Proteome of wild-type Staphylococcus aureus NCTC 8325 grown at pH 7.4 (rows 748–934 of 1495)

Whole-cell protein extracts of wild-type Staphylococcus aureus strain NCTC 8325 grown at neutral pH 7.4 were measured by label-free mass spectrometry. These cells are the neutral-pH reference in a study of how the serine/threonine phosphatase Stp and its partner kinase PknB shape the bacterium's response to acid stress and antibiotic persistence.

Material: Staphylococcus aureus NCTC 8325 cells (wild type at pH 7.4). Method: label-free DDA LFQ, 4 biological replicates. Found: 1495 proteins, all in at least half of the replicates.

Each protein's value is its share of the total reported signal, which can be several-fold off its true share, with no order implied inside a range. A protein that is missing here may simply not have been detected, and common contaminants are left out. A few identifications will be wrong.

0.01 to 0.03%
Symbol	Protein id	Protein
arcC1	Q2FZA9	Carbamate kinase 1
arlR	Q9KJN4	Response regulator ArlR
coaW	Q2FWC7	Type II pantothenate kinase
ctsR	Q2G0P8	Transcriptional regulator CtsR
dapA	Q9EZ12	4-hydroxy-tetrahydrodipicolinate synthase
dinG	Q2FYH5	3'-5' exonuclease DinG
dnaX	Q2G0T5	DNA polymerase III subunit gamma/tau
ebpS	Q2FYF1	Elastin-binding protein EbpS
fmt	Q2FZ68	Methionyl-tRNA formyltransferase
folE2	Q2G0L1	GTP cyclohydrolase FolE2
glcT	Q2G2N4	Protein GlcT
glmU	Q2G0S3	Bifunctional protein GlmU
groES	Q2FWN3	Co-chaperonin GroES
hemC	O34090	Porphobilinogen deaminase
hisC	Q2G087	Histidinol-phosphate aminotransferase
hisS	Q2FXU4	Histidine--tRNA ligase
hptS	Q2G1E0	Sensor protein kinase HptS
icaR	Q9RQQ0	Biofilm operon icaADBC HTH-type negative transcriptional regulator IcaR
isdA	Q2FZE9	Iron-regulated surface determinant protein A
kdpE	Q2FWH6	Transcriptional regulatory protein KdpE
leuA	Q2FWK3	2-isopropylmalate synthase
ligA	Q2G1Y0	DNA ligase
lipA	Q2FZX4	Lipoyl synthase
map	Q2FX05	Methionine aminopeptidase
mcsA	Q2G0P7	Protein-arginine kinase activator protein
mgt	Q93Q23	Monofunctional glycosyltransferase
mnmG	Q2FUQ3	tRNA uridine 5-carboxymethylaminomethyl modification enzyme MnmG
moaC	Q2FVX9	Cyclic pyranopterin monophosphate synthase
murC	Q2FXJ0	UDP-N-acetylmuramate--L-alanine ligase
murE	Q2FZP6	UDP-N-acetylmuramoyl-L-alanyl-D-glutamate--L-lysine ligase
mutS2	Q2FZD3	Endonuclease MutS2
nagD	Q2FZX0	Acid sugar phosphatase
nnrD	Q2G2P8	ADP-dependent (S)-NAD(P)H-hydrate dehydratase
oatA	Q2FV54	O-acetyltransferase OatA
pepT	Q2G064	Peptidase T
pflA	Q2G1D7	Pyruvate formate-lyase-activating enzyme
pgcA	Q2FVC1	Phosphoglucomutase
pheS	Q2FZD9	Phenylalanine--tRNA ligase alpha subunit
polC	Q2G1Z8	DNA polymerase III PolC-type
potA	Q2G2A7	Spermidine/putrescine import ATP-binding protein PotA
pstS	Q2FYP6	Phosphate-binding protein PstS
pth	Q2G0R9	Peptidyl-tRNA hydrolase
purM	Q2FZI8	Phosphoribosylformylglycinamidine cyclo-ligase
rbsK	Q2G1A6	Ribokinase
recG	O50581	ATP-dependent DNA helicase RecG
recX	Q2G2G9	Regulatory protein RecX
ribH	Q2FXG2	6,7-dimethyl-8-ribityllumazine synthase
rimM	Q2FZ44	Ribosome maturation factor RimM
rpiA	Q2FVT0	Ribose-5-phosphate isomerase A
rpoZ	Q2G1T9	DNA-directed RNA polymerase subunit omega
rsmA	Q2G0T0	Ribosomal RNA small subunit methyltransferase A
ruvB	Q2FXT4	Holliday junction branch migration complex subunit RuvB
SAOUHSC_00015	Q2G2T6	Cyclic-di-AMP phosphodiesterase
SAOUHSC_00018	Q2G1S4	Replicative DNA helicase
SAOUHSC_00060	Q2G1P4	PhoU domain-containing protein
SAOUHSC_00151	Q2G1H2	Branched-chain amino acid transport system carrier protein
SAOUHSC_00153	Q2G1H0	Indolepyruvate decarboxylase, putative
SAOUHSC_00181	Q2G1E4	AP_endonuc_2 domain-containing protein
SAOUHSC_00198	Q2G1C7	Acyl-CoA synthetase
SAOUHSC_00219	Q2G2C5	Alcohol dehydrogenase
SAOUHSC_00285	Q2G168	Putative hemin transport system permease protein HrtB
SAOUHSC_00414	Q2G0W0	DUF2294 domain-containing protein
SAOUHSC_00437	Q2G0U0	Uncharacterized protein
SAOUHSC_00481	Q2G0R5	S4 RNA-binding domain-containing protein
SAOUHSC_00508	Q2G242	TRAM domain-containing protein
SAOUHSC_00523	Q2G0N7	MTS domain-containing protein
SAOUHSC_00540	Q2G0M0	dNK domain-containing protein
SAOUHSC_00616	Q2G0F3	AB hydrolase-1 domain-containing protein
SAOUHSC_00617	Q2G0F2	Uncharacterized protein
SAOUHSC_00642	Q2G2X5	Transport permease protein
SAOUHSC_00647	Q2G2E5	ABC transporter ATP-binding protein
SAOUHSC_00651	Q2G2E2	DUF2179 domain-containing protein
SAOUHSC_00688	Q2G0B7	Cytokinin riboside 5-monophosphate phosphoribohydrolase
SAOUHSC_00696	Q2G0A9	Aldo_ket_red domain-containing protein
SAOUHSC_00699	Q2G0A6	Deoxyribodipyrimidine photolyase, putative
SAOUHSC_00706	Q2G240	Lactose phosphotransferase system repressor
SAOUHSC_00720	Q2G1X5	6-carboxy-5,6,7,8-tetrahydropterin synthase
SAOUHSC_00756	Q2G065	Glycerate kinase
SAOUHSC_00776	Q2G050	Excinuclease ABC, B subunit
SAOUHSC_00833	Q2G001	Nitroreductase domain-containing protein
SAOUHSC_00879	Q2FZV6	Probable cytosol aminopeptidase
SAOUHSC_00890	Q2FZV0	Kinase
SAOUHSC_00893	Q2FZU7	FMN oxidoreductase, putative
SAOUHSC_00940	Q2G201	CYTH domain-containing protein
SAOUHSC_00972	Q2FZM8	Uncharacterized protein
SAOUHSC_00974	Q2FZM6	Glycosyl transferase, group 1
SAOUHSC_00982	Q2FZL8	Isochorismate synthase
SAOUHSC_00996	P0A0Q4	Uncharacterized protein SAOUHSC_00996
SAOUHSC_01025	Q2FZH9	Uncharacterized protein
SAOUHSC_01039	Q2FZG5	Lipoprotein
SAOUHSC_01049	Q2G2A8	Spermidine/putrescine ABC transporter, spermidine/putrescine-binding protein, putative
SAOUHSC_01050	Q2G2G6	DUF4064 domain-containing protein
SAOUHSC_01061	Q2G1Y7	Uncharacterized protein
SAOUHSC_01091	Q2FZE0	SpoU_sub_bind domain-containing protein
SAOUHSC_01110	Q2FZC2	Fibrinogen-binding protein
SAOUHSC_01152	Q2FZ88	Purine nucleoside phosphorylase
SAOUHSC_01165	Q2FZ76	Uracil transporter
SAOUHSC_01174	Q2G1U2	3-dmu-9_3-mt domain-containing protein
SAOUHSC_01184	Q2FZ67	16S rRNA m5C967 methyltransferase
SAOUHSC_01186	Q2FZ65	PPM-type phosphatase domain-containing protein
SAOUHSC_01187	Q2FZ64	Non-specific serine/threonine protein kinase
SAOUHSC_01237	Q2G1Z7	Isoprenyl transferase
SAOUHSC_01324	Q2FYV0	Uncharacterized protein
SAOUHSC_01348	Q2FYS8	4HBT domain-containing protein
SAOUHSC_01349	Q2FYS7	Uncharacterized protein SAOUHSC_01349
SAOUHSC_01413	Q2G2J8	Uncharacterized protein SAOUHSC_01413
SAOUHSC_01425	Q2FYL4	N-acetyltransferase domain-containing protein
SAOUHSC_01434	Q2FYK6	Dihydrofolate reductase
SAOUHSC_01455	Q2FYJ0	Dynamin N-terminal domain-containing protein
SAOUHSC_01460	Q2FYI6	THUMP domain-containing protein
SAOUHSC_01470	Q2FYH7	DnaB_2 domain-containing protein
SAOUHSC_01496	Q2FYF5	Cytidine monophosphate kinase
SAOUHSC_01499	Q2FYF3	Uncharacterized protein
SAOUHSC_01593	Q2FY72	NUDIX domain protein
SAOUHSC_01596	Q2FY69	SDR family oxidoreductase
SAOUHSC_01602	Q2FY63	Transcriptional regulator, putative
SAOUHSC_01610	Q2FY55	Bacilliredoxin SAOUHSC_01610
SAOUHSC_01623	Q2FY43	Biotin carboxylase
SAOUHSC_01630	Q2FY36	Rhodanese domain-containing protein
SAOUHSC_01644	Q2FY29	Lactamase_B domain-containing protein
SAOUHSC_01657	Q2FY17	ABC transporter, putative
SAOUHSC_01665	Q2FY09	CBS domain protein
SAOUHSC_01677	Q2FXZ8	NfeD domain-containing protein
SAOUHSC_01701	Q2FXX9	YqeG family HAD IIIA-type phosphatase
SAOUHSC_01706	Q2FXX4	Fido domain-containing protein
SAOUHSC_01734	Q2FXU8	AAA domain-containing protein
SAOUHSC_01744	Q2FXT9	Single-stranded-DNA-specific exonuclease RecJ
SAOUHSC_01766	Q2FXR9	Folylpolyglutamate synthase/dihydrofolate synthase, putative
SAOUHSC_01794	Q2FXP2	Glyceraldehyde-3-phosphate dehydrogenase
SAOUHSC_01796	Q2FXP0	DNA-(apurinic or apyrimidinic site) lyase MutM
SAOUHSC_01813	Q2FXM2	CBS domain-containing protein
SAOUHSC_01846	Q2G294	Acyl-CoA synthetase
SAOUHSC_01857	Q2FXI9	FtsK domain-containing protein
SAOUHSC_01859	Q2FXI7	UPF0354 protein SAOUHSC_01859
SAOUHSC_01871	Q2FXH6	Polysaccharide biosynthesis protein, putative
SAOUHSC_01933	Q2FXD0	Site-specific DNA-methyltransferase (adenine-specific)
SAOUHSC_01958	Q2FXA7	Serine hydrolase family protein
SAOUHSC_01973	Q2G2T1	HD domain-containing protein
SAOUHSC_01978	Q2FX99	UPF0754 membrane protein SAOUHSC_01978
SAOUHSC_01990	Q2FX87	Amino acid ABC transporter, ATP-binding protein, putative
SAOUHSC_01991	Q2FX86	ABC transporter, permease protein, putative
SAOUHSC_02091	Q2FX15	HotDog ACOT-type domain-containing protein
SAOUHSC_02131	Q2G2R9	UPF0316 protein SAOUHSC_02131
SAOUHSC_02133	Q2G235	Nicotinate phosphoribosyltransferase
SAOUHSC_02146	Q2FWX5	Peptidase C45 hydrolase domain-containing protein
SAOUHSC_02149	Q2FWX2	Uncharacterized protein
SAOUHSC_02232	Q2FWP9	Phi PVL orf 33-like protein
SAOUHSC_02235	Q2FWP6	Repressor
SAOUHSC_02236	Q2FWP5	Conserved hypothetical phage protein
SAOUHSC_02243	Q2FWN9	Uncharacterized leukocidin-like protein 2
SAOUHSC_02268	Q2FWM1	Sucrose-6-phosphate hydrolase
SAOUHSC_02279	Q2FWL0	TsaD domain-containing protein
SAOUHSC_02357	Q2FWE2	Threonylcarbamoyl-AMP synthase
SAOUHSC_02367	Q2FWD2	DUF2529 domain-containing protein
SAOUHSC_02383	Q2FWB5	EVE domain-containing protein
SAOUHSC_02525	Q2FVZ5	Efflux RND transporter permease subunit
SAOUHSC_02542	Q2FVY0	Molybdopterin molybdenumtransferase
SAOUHSC_02619	Q2FVS3	ABC transporter domain-containing protein
SAOUHSC_02622	Q2FVS0	Sodium/glutamate symporter
SAOUHSC_02626	Q2G2W6	Uncharacterized protein
SAOUHSC_02628	Q2G2W2	Uncharacterized protein
SAOUHSC_02690	Q2G1U8	ZinT domain-containing protein
SAOUHSC_02696	Q2FVL5	Aminoacyltransferase FemA
SAOUHSC_02753	Q2FVG1	Membrane protein, putative
SAOUHSC_02759	Q2FVF5	DUF1307 domain-containing protein
SAOUHSC_02760	Q2FVF4	Glutamate synthase alpha subunit, putative
SAOUHSC_02772	Q2FVE2	Diacetyl reductase [(S)-acetoin forming]
SAOUHSC_02778	Q2FVD5	Uncharacterized oxidoreductase SAOUHSC_02778
SAOUHSC_02791	Q2FVC2	Pyrophosphohydrolase, putative
SAOUHSC_02910	Q2FV29	Uncharacterized protein
SAOUHSC_02920	Q2FV20	2-dehydropantoate 2-reductase
SAOUHSC_02933	Q2FV10	Betaine aldehyde dehydrogenase
SAOUHSC_02962	Q2FUY3	Tributyrin esterase, putative
SAOUHSC_03022	Q2FUS9	UPF0312 protein SAOUHSC_03022
scn	Q2FWV6	Staphylococcal complement inhibitor
smpB	Q2G023	SsrA-binding protein
spx	Q2G1U6	Global transcriptional regulator Spx
srrB	Q2FY80	Sensor protein SrrB
srtA	Q2FV99	Sortase A
ssaA2	Q2G2J2	Staphylococcal secretory antigen ssaA2
tdk	Q2FWD9	Thymidine kinase
topA	Q2FZ32	DNA topoisomerase 1
trmFO	Q2FZ31	Methylenetetrahydrofolate--tRNA-(uracil-5-)-methyltransferase TrmFO
tsaD	Q2FWL2	tRNA N6-adenosine threonylcarbamoyltransferase
walK	Q2G2U4	Sensor protein kinase WalK
xerC	Q2FZ30	Tyrosine recombinase XerC
yqeK	Q2G297	Bis(5'-nucleosyl)-tetraphosphatase, symmetrical